## ube4a – Ubiquitin conjugation factor E4 A, Danio rerio

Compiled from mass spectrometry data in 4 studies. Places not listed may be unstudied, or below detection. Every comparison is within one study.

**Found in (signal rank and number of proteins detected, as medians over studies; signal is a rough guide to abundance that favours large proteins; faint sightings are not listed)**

- embryo  rank 3200 of 7700 (1 study)
- sperm  rank 2600 of 4700 (1 study)
- PAC2 cells  rank 3900 of 6400 (1 study)
- liver  rank 3600 of 5200 (1 study)